== P0DN79 – Cystathionine beta-synthase-like protein in Homo sapiens ==

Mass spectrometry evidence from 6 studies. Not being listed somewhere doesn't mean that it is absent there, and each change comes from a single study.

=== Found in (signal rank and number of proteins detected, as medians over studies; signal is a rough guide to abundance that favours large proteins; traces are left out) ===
osteosarcoma cells  no. 1200 of 7100 (1 study)
CHME3 cells  no. 1000 of 3800 (1 study)
SF188 cells  no. 1400 of 2800 (1 study)
bone marrow mesenchymal stem cells  no. 2700 of 7100 (1 study)
giant cell tumor of bone cells  no. 3200 of 7000 (1 study)
osteoblasts  no. 3500 of 7100 (1 study)
A549-ACE2 cells (Homo sapiens with Severe acute respiratory syndrome coronavirus 2)  no. 3300 of 6300 (1 study)
A549-ACE2 cells  no. 3500 of 6300 (1 study)

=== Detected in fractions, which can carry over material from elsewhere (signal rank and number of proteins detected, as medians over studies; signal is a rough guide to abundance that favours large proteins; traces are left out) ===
K562 cells, NP-40-soluble fraction  no. 360 of 5400 (1 study)
Huh7 cells, cytoplasm  no. 1400 of 5700 (1 study)